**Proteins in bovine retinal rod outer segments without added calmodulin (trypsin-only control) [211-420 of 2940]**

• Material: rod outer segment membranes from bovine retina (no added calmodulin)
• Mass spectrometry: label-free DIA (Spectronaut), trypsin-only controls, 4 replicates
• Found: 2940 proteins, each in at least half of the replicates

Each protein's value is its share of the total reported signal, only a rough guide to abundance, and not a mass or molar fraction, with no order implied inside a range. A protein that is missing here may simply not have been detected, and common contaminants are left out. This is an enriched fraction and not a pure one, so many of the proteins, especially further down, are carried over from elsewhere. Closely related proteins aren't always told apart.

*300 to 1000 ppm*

| Gene | Protein id | Description | Annotated in |
| --- | --- | --- | --- |
| A0A3Q1LFR2 | A0A3Q1LFR2 |  |  |
| A0A3Q1M4W9 | A0A3Q1M4W9 |  |  |
| A0A3Q1M9U0 | A0A3Q1M9U0 |  |  |
| A0A3Q1MB84 | A0A3Q1MB84 |  |  |
| A0A3Q1MJ97 | A0A3Q1MJ97 |  |  |
| ABCB6 | A5D7P7 | ATP-binding cassette sub-family B member 6 |  |
| ABHD6 | Q1LZ86 | Monoacylglycerol lipase ABHD6 | late endosome membrane and lysosome |
| ACO2 | P20004 | Aconitate hydratase, mitochondrial | mitochondrion |
| AGPAT3 | G5E5P6 | 1-acylglycerol-3-phosphate O-acyltransferase 3 |  |
| AHCY | Q3MHL4 | Adenosylhomocysteinase | cytoplasm and melanosome |
| ALB | A0A140T897 | Albumin |  |
| ALPL | P09487 | Alkaline phosphatase, tissue-nonspecific isozyme | cell membrane and extracellular vesicle membrane |
| ANP32A | P51122 | Acidic leucine-rich nuclear phosphoprotein 32 family member A | nucleus and cytoplasm |
| ANXA2 | P04272 | Annexin A2 | secreted and extracellular space |
| AP2B1 | P63009 | AP-2 complex subunit beta | cell membrane and membrane |
| ARL3 | Q2TBW6 | ADP-ribosylation factor-like protein 3 | Golgi and cytoplasm |
| ARL8A | G3X6L5 | ADP ribosylation factor like GTPase 8A |  |
| ARL8B | Q2KI07 | ADP-ribosylation factor-like protein 8B | late endosome membrane and lysosome |
| ARR3 | F1MCQ1 | Arrestin-C |  |
| ATP1B3 | Q3T0C6 | Sodium/potassium-transporting ATPase subunit beta-3 | apical cell membrane and basolateral cell membrane |
| ATP2B2 | F1MN60 | Calcium-transporting ATPase |  |
| ATP2B4 | D3K0R6 | Plasma membrane calcium-transporting ATPase 4 | cell membrane and cell projection |
| ATP5IF1 | P01096 | ATPase inhibitor, mitochondrial | mitochondrion |
| ATP5PB | P13619 | ATP synthase peripheral stalk subunit b, mitochondrial | mitochondrion |
| ATP5PF | P02721 | ATP synthase peripheral stalk subunit F6, mitochondrial | mitochondrion |
| ATP5PO | P13621 | ATP synthase peripheral stalk subunit OSCP, mitochondrial | mitochondrion |
| ATP6V1C1 | P21282 | V-type proton ATPase subunit C 1 | cytoplasmic vesicle and secretory vesicle |
| ATP6V1F | Q28029 | V-type proton ATPase subunit F | cytoplasmic vesicle and secretory vesicle |
| ATP6V1H | O46563 | V-type proton ATPase subunit H | cytoplasmic vesicle and clathrin-coated vesicle membrane |
| ATP8A2 | F1N7C2 | Phospholipid-transporting ATPase |  |
| CA2 | P00921 | Carbonic anhydrase 2 | cytoplasm and cell membrane |
| CADM3 | A0A3Q1M7P7 | Cell adhesion molecule 3 |  |
| CALM | P62157 | Calmodulin | cytoplasm and cytoskeleton |
| CALR | P52193 | Calreticulin | endoplasmic reticulum and cytoplasm |
| CAMK2D | A0A3Q1LT34 | calcium/calmodulin-dependent protein kinase |  |
| CAND2 | E1BNE2 | Cullin associated and neddylation dissociated 2 (putative) |  |
| CCT6A | Q3MHL7 | T-complex protein 1 subunit zeta | cytoplasm |
| CD46 | A0A3Q1MGH4 | Membrane cofactor protein |  |
| CD47 | A0A3Q1M3U9 | Leukocyte surface antigen CD47 |  |
| CD59 | Q32PA1 | CD59 glycoprotein |  |
| CD81 | Q3ZCD0 | CD81 antigen | cell membrane and basolateral cell membrane |
| CDH2 | P19534 | Cadherin-2 | cell membrane and sarcolemma |
| CFL1 | Q5E9F7 | Cofilin-1 | nucleus and cytoplasm |
| CHMP3 | Q58CS7 | Charged multivesicular body protein 3 | cytoplasm and cytosol |
| CHMP6 | Q148L0 | Chromatin modifying protein 6 |  |
| CISD1 | Q3ZBU2 | CDGSH iron-sulfur domain-containing protein 1 | mitochondrion |
| CKAP4 | F1ME65 | Cytoskeleton associated protein 4 |  |
| CLIC6 | E1BAI4 | Chloride intracellular channel protein |  |
| CLTC | P49951 | Clathrin heavy chain 1 | cytoplasmic vesicle membrane and membrane |
| CNTFR | A0A3Q1LQY1 | Ciliary neurotrophic factor receptor subunit alpha |  |
| COX6C | P04038 | Cytochrome c oxidase subunit 6C | mitochondrion |
| COX7C | P00430 | Cytochrome c oxidase subunit 7C, mitochondrial | mitochondrion |
| CRMP1 | E1BER6 | Dihydropyrimidinase-related protein 1 |  |
| CROCC | A0A3Q1MMT7 | Ciliary rootlet coiled-coil, rootletin |  |
| CRYAB | P02510 | Alpha-crystallin B chain | cytoplasm and nucleus |
| CRYM | Q2KHX6 | Ketimine reductase mu-crystallin | cytoplasm |
| CS | Q29RK1 | Citrate synthase, mitochondrial | mitochondrion |
| CTNNA1 | Q3MHM6 | Catenin alpha-1 | cytoplasm and cytoskeleton |
| CTNNB1 | Q0VCX4 | Catenin beta-1 | cytoplasm and nucleus |
| CTSD | A0A3Q1M3Z5 | Cathepsin D |  |
| CYB5R3 | P07514 | NADH-cytochrome b5 reductase 3 | endoplasmic reticulum and mitochondrion |
| CYC1 | P00125 | Cytochrome c1, heme protein, mitochondrial | mitochondrion |
| DPYSL4 | A2VDS7 | Dihydropyrimidinase-related protein 4 |  |
| DPYSL5 | A8E641 | Dihydropyrimidinase-related protein 5 |  |
| DYNLL2 | Q3MHR3 | Dynein light chain 2, cytoplasmic | cytoplasm and cytoskeleton |
| EMB | F1MF38 | Embigin |  |
| ENO2 | A0A3Q1MIY8 | phosphopyruvate hydratase |  |
| ENO3 | Q3ZC09 | Beta-enolase | cytoplasm |
| ENPP1 | F1MNS5 | Ectonucleotide pyrophosphatase/phosphodiesterase family member 1 |  |
| EPB41 | Q9N179 | Protein 4.1 | nucleus and cytoplasm |
| ERP29 | P81623 | Endoplasmic reticulum resident protein 29 | endoplasmic reticulum and melanosome |
| ESD | Q08E20 | S-formylglutathione hydrolase | cytoplasm and cytoplasmic vesicle |
| EZR | P31976 | Ezrin | apical cell membrane and cell projection |
| F1MYC9 | F1MYC9 |  |  |
| FAM3C | A5PKI3 | Protein FAM3C | secreted and cytoplasmic vesicle |
| FMNL2 | A0A3Q1LSX9 | Formin-like protein 2 | cytoplasm |
| G3MXH2 | G3MXH2 |  |  |
| GDI1 | P21856 | Rab GDP dissociation inhibitor alpha | cytoplasm and Golgi |
| GDI2 | P50397 | Rab GDP dissociation inhibitor beta | cytoplasm and membrane |
| GFAP | Q28115 | Glial fibrillary acidic protein | cytoplasm |
| GLO1 | A4FUZ1 | Lactoylglutathione lyase |  |
| GNA11 | P38409 | Guanine nucleotide-binding protein subunit alpha-11 | cell membrane and cytoplasm |
| GNAI1 | P63097 | Guanine nucleotide-binding protein G(i) subunit alpha-1 | nucleus and cytoplasm |
| GNAQ | E1BA29 | Guanine nucleotide-binding protein subunit alpha |  |
| GNAS | P04896 | Guanine nucleotide-binding protein G(s) subunit alpha isoforms short | cell membrane |
| GNAT2 | P04696 | Guanine nucleotide-binding protein G(t) subunit alpha-2 | cell projection and cilium |
| GNG10 | Q3SZ98 | Guanine nucleotide-binding protein subunit gamma |  |
| GNG4 | A4IFL6 | Guanine nucleotide-binding protein subunit gamma |  |
| GOT1 | P33097 | Aspartate aminotransferase, cytoplasmic | cytoplasm |
| GPI | Q3ZBD7 | Glucose-6-phosphate isomerase | cytoplasm and secreted |
| GPR107 | A0A3Q1LLD7 | G protein-coupled receptor 107 |  |
| GSN | Q3SX14 | Gelsolin | cytoplasm and cytoskeleton |
| GSTM3 | Q2KIV8 | Glutathione S-transferase |  |
| GSTP1 | P28801 | Glutathione S-transferase P | cytoplasm and mitochondrion |
| HNRNPU | A2VDN7 | Heterogeneous nuclear ribonucleoprotein U |  |
| HPCAL1 | P29105 | Hippocalcin-like protein 1 | membrane |
| HSD17B12 | A0A3Q1MLH4 | Very-long-chain 3-oxoacyl-CoA reductase |  |
| HSPA1B/HSPA1A | Q27965 | Heat shock 70 kDa protein 1B | cytoplasm and cytoskeleton |
| HSPA4 | E1BBY7 | Heat shock 70 kDa protein 4 |  |
| HSPA9 | Q3ZCH0 | Stress-70 protein, mitochondrial | mitochondrion and nucleus |
| HSPD1 | F1MUZ9 | 60 kDa heat shock protein, mitochondrial |  |
| IGSF8 | F1MTR4 | Immunoglobulin superfamily member 8 |  |
| INAFM1 | A0A3Q1MRM1 | InaF motif containing 1 |  |
| ITGA2 | A0A3Q1NKA4 | Integrin alpha-2 |  |
| ITGB1 | P53712 | Integrin beta-1 | cell membrane and cell projection |
| KCNJ13 | E1BN00 | Inward rectifier potassium channel 13 | membrane and cell membrane |
| KRAS | A0A3Q1LMP2 | KRAS proto-onco, GTPase |  |
| L1CAM | A0A3Q1LVV0 | Neural cell adhesion molecule L1 |  |
| LAMP2 | Q3SZJ7 | Lysosome-associated membrane glycoprotein 2 |  |
| LAMTOR1 | Q3T0D8 | Ragulator complex protein LAMTOR1 | lysosome and late endosome membrane |
| MAP1B | A0A3Q1MTY6 | Microtubule associated protein 1B |  |
| MAP1LC3A | Q2HJ23 | Microtubule-associated protein 1 light chain 3 alpha | endomembrane system and cytoplasmic vesicle |
| MAP2 | F1MEW3 | Microtubule-associated protein |  |
| MAP4 | A0A3Q1MYL9 | Microtubule-associated protein |  |
| MAPK1 | P46196 | Mitogen-activated protein kinase 1 | nucleus and cytoplasm |
| MFGE8 | Q95114 | Lactadherin | membrane and secreted |
| MT-CO2 | P68530 | Cytochrome c oxidase subunit 2 | mitochondrion |
| MYL12B/MYL9 | A4IF97 | Myosin regulatory light chain 12B |  |
| MYL6 | P60661 | Myosin light polypeptide 6 |  |
| MYO6 | E1BPK6 | Unconventional myosin-VI | Golgi and nucleus |
| NDRG1 | A0A3Q1LW82 | Protein NDRG2 |  |
| NDUFA2 | Q02370 | NADH dehydrogenase [ubiquinone] 1 alpha subcomplex subunit 2 | mitochondrion |
| NDUFA8 | P42029 | NADH dehydrogenase [ubiquinone] 1 alpha subcomplex subunit 8 | mitochondrion |
| NDUFS1 | P15690 | NADH-ubiquinone oxidoreductase 75 kDa subunit, mitochondrial | mitochondrion |
| NDUFV2 | P04394 | NADH dehydrogenase [ubiquinone] flavoprotein 2, mitochondrial | mitochondrion |
| NEFL | P02548 | Neurofilament light polypeptide | cell projection and axon |
| NFASC | A0A3Q1M0P1 | Neurofascin |  |
| NME1-2 | P52175 | Nucleoside diphosphate kinase A 2 | cytoplasm and cell membrane |
| P4HB | P05307 | Protein disulfide-isomerase | endoplasmic reticulum and melanosome |
| PBXIP1 | A6QLY7 | Pre-B-cell leukemia transcription factor-interacting protein 1 | cytoplasm and cytoskeleton |
| PCBP2 | A0A3Q1LPY4 | Poly(rC) binding protein 2 |  |
| PDIA6 | F6QH94 | Protein disulfide-isomerase A6 |  |
| PFKM | Q0IIG5 | ATP-dependent 6-phosphofructokinase, muscle type | cytoplasm |
| PGM1 | Q08DP0 | Phosphoglucomutase-1 | cytoplasm |
| PGRMC2 | F6QJJ8 | Membrane-associated progesterone receptor component 1 |  |
| PHB1 | Q3T165 | Prohibitin 1 | mitochondrion and nucleus |
| PHB2 | Q2HJ97 | Prohibitin-2 | mitochondrion and cytoplasm |
| PHGDH | Q5EAD2 | D-3-phosphoglycerate dehydrogenase |  |
| PLEC | A0A3Q1LJL6 | Plectin |  |
| PLEKHB1 | A0A3Q1LNA2 | Pleckstrin homology domain containing B1 |  |
| PLP2 | Q6Y1E2 | Proteolipid protein 2 | membrane |
| PPIB | P80311 | Peptidyl-prolyl cis-trans isomerase B | endoplasmic reticulum and melanosome |
| PRAF2 | Q2KHX3 | PRA1 family protein 2 | endosome membrane |
| PRDX2 | Q9BGI3 | Peroxiredoxin-2 | cytoplasm |
| PRDX4 | Q9BGI2 | Peroxiredoxin-4 | cytoplasm and endoplasmic reticulum |
| PRKCB | P05126 | Protein kinase C beta type | cytoplasm and nucleus |
| PTMS | A6QPM9 | PTMS protein |  |
| RAB12 | A6QPX8 | Ras-related protein Rab-12 |  |
| RAB2B | E1BC58 | RAB2B, member RAS onco family |  |
| RAB35 | A5D7E0 | Ras-related protein Rab-35 |  |
| RAB3C | P10949 | Ras-related protein Rab-3C | cell membrane |
| RASA4B | A0A3Q1MQL2 | Ras GTPase-activating protein 4B |  |
| RDH8 | Q9N126 | Retinol dehydrogenase 8 | membrane |
| RDX | Q32LP2 | Radixin | cell membrane and cytoplasm |
| RHOA | P61585 | Transforming protein RhoA | cell membrane and cytoplasm |
| RHOB | Q3ZBW5 | Rho-related GTP-binding protein RhoB | late endosome membrane and cell membrane |
| RHOG | Q1RMI2 | Rho-related GTP-binding protein RhoG |  |
| RP1 | F1N1W1 | Oxygen-regulated protein 1 |  |
| RP1L1 | E1BN32 | RP1 like 1 |  |
| RP2 | A7Z024 | Protein XRP2 |  |
| RPE65 | Q28175 | Retinoid isomerohydrolase | cytoplasm and cell membrane |
| RPN1 | A3KN04 | Dolichyl-diphosphooligosaccharide--protein glycosyltransferase subunit 1 |  |
| RTN1 | E1BP30 | Reticulon |  |
| S100A16 | Q0VCM0 | Protein S100-A16 | nucleus and nucleolus |
| SDHA | A0A3Q1MCH3 | Succinate dehydrogenase [ubiquinone] flavoprotein subunit, mitochondrial |  |
| SFXN1 | Q5E9M8 | Sideroflexin-1 | mitochondrion |
| SFXN3 | A6QP55 | Sideroflexin-3 | mitochondrion |
| SFXN5 | A0A3Q1MSZ0 | Sidoreflexin |  |
| SIRPA | G3X6M9 | Signal regulatory protein alpha |  |
| SKP1 | Q3ZCF3 | S-phase kinase-associated protein 1 |  |
| SLC12A6 | A0A3Q1M2S7 | Solute carrier family 12 member 6 |  |
| SLC1A4 | A2VDL4 | Neutral amino acid transporter A | membrane and melanosome |
| SLC25A11 | P22292 | Mitochondrial 2-oxoglutarate/malate carrier protein | mitochondrion |
| SLC25A22 | Q08DK4 | Mitochondrial glutamate carrier 1 | mitochondrion |
| SLC2A3 | P58352 | Solute carrier family 2, facilitated glucose transporter member 3 | cell membrane and perikaryon |
| SLC32A1 | G3N354 | Vesicular inhibitory amino acid transporter |  |
| SLC6A1 | A0A3Q1NG35 | Solute carrier family 6 member 1 |  |
| SNCB | F1MS41 | Beta-synuclein |  |
| SOD1 | P00442 | Superoxide dismutase [Cu-Zn] | cytoplasm and nucleus |
| SPTAN1 | A0A3Q1LNC8 | Spectrin alpha chain, non-erythrocytic 1 |  |
| SRI | A0A3Q1M7S5 | Sorcin |  |
| SV2B | A4FUY0 | SV2B protein |  |
| SYNGR1 | A0A3Q1NHB1 | Synaptogyrin 1 |  |
| SYNPR | A0A3Q1MSQ5 | Synaptoporin |  |
| TECR | Q3ZCD7 | Very-long-chain enoyl-CoA reductase | endoplasmic reticulum |
| TKT | Q6B855 | Transketolase |  |
| TMED10 | Q5E971 | Transmembrane emp24 domain-containing protein 10 | endoplasmic reticulum and Golgi |
| TMEM30A | Q17QL5 | Cell cycle control protein 50A | membrane and Golgi |
| TRMT112 | Q2KIA2 | Multifunctional methyltransferase subunit TRM112-like protein | nucleus and nucleoplasm |
| TSPAN18 | Q58CY8 | Tetraspanin-18 | membrane |
| UCHL1 | P23356 | Ubiquitin carboxyl-terminal hydrolase isozyme L1 | cytoplasm and endoplasmic reticulum |
| UQCRB | P00129 | Cytochrome b-c1 complex subunit 7 | mitochondrion |
| UQCRC1 | P31800 | Cytochrome b-c1 complex subunit 1, mitochondrial | mitochondrion |
| UQCRC2 | P23004 | Cytochrome b-c1 complex subunit 2, mitochondrial | mitochondrion |
| UQCRH | P00126 | Cytochrome b-c1 complex subunit 6, mitochondrial | mitochondrion |
| VAPA | Q0VCY1 | Vesicle-associated membrane protein-associated protein A | endoplasmic reticulum and cell junction |
| VDAC5P | A6H783 | Non-selective voltage-gated ion channel VDAC3 |  |
| YWHAB | P68250 | 14-3-3 protein beta/alpha | cytoplasm and melanosome |
| YWHAE | P62261 | 14-3-3 protein epsilon | nucleus and cytoplasm |
| YWHAG | A7Z057 | Tyrosine 3-monooxygenase/tryptophan 5-monooxygenase activation protein gamma |  |
| YWHAQ | Q3SZI4 | 14-3-3 protein theta | cytoplasm |

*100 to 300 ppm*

| Symbol | Accession | Name | Annotated in |
| --- | --- | --- | --- |
| ASAH1 | Q17QB3 | Acid ceramidase | lysosome and secreted |
| CACNA2D2 | F1MX37 | Calcium voltage-gated channel auxiliary subunit alpha2delta 2 |  |
| CLUL1 | Q3ZRW9 | Clusterin-like protein 1 | secreted |
| IMMT | A0A3Q1MFE4 | MICOS complex subunit MIC60 |  |
| LIN7C | Q0P5F3 | Protein lin-7 homolog C | cell membrane and basolateral cell membrane |
| MAP1A | A0A3Q1M9Z4 | Microtubule associated protein 1A |  |
| PRKCSH | Q28034 | Glucosidase 2 subunit beta | endoplasmic reticulum |
| RDH12 | F1MD39 | NADP-retinol dehydrogenase |  |
| SCARB1 | O18824 | Scavenger receptor class B member 1 | cell membrane and membrane |